Histone acetyltransferase (KAT7) in Gallus gallus [A0A1D6UPT7]

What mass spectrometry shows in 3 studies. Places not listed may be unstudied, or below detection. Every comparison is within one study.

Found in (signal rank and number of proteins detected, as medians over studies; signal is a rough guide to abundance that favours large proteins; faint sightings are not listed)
- bursa of Fabricius (Gallus gallus with Reticuloendotheliosis virus): no. 3600 of 5600 (1 study)
- chondrogenic micromass culture: no. 3900 of 5900 (1 study)
- midbrain: no. 3800 of 5800 (1 study)

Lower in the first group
- chondrogenic micromass cultures from chicken embryonic limb bud chondroprogenitor cells; day 6 vs day 1 of chondrogenic culture: 2.4-fold (n=3)